# atpA (ATP synthase subunit alpha) in Mycolicibacterium smegmatis [A0R202]

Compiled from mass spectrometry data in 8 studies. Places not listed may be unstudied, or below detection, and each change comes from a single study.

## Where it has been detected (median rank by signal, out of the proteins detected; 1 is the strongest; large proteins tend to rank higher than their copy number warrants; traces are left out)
- cultured cells | #63 of 2800 (7 studies, 32 to 260)

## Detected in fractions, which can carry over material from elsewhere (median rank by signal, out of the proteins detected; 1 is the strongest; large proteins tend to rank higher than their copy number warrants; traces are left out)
- cultured cells, ribosomes | #47 of 3100 (1 study)
- cultured cells, soluble fraction | #72 of 1600 (1 study)